## Leishmania donovani LDBPK_240390 Uncharacterized protein

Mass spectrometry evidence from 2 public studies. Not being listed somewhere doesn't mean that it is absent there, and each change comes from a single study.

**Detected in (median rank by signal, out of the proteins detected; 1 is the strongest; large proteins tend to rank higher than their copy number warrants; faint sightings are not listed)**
cultured cells	rank 3800 of 5600 (1 study)

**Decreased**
Leishmania donovani ornithine decarboxylase deletion (del-odc) promastigotes | 24 h putrescine starvation vs putrescine-supplemented 0 h | 1.5x (n=3)
Leishmania donovani ornithine decarboxylase deletion (del-odc) promastigotes | 48 h putrescine starvation vs putrescine-supplemented 0 h | 2x (n=3)